# Oryza sativa LOC_Os11g43250, Leucine Rich Repeat family protein, expressed

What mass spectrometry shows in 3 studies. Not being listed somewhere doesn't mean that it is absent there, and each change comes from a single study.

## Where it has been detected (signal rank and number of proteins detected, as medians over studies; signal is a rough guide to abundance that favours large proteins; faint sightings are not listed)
* leaf — #1100 of 4500 (2 studies)
* leaf (Oryza sativa with Magnaporthe oryzae) — #1300 of 2300 (1 study)
* shoot (Oryza sativa with Rhizoctonia solani) — #2800 of 4300 (1 study)

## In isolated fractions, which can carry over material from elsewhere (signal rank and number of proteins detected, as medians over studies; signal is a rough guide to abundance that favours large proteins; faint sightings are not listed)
* shoot, extracellular vesicles — #1000 of 3900 (1 study)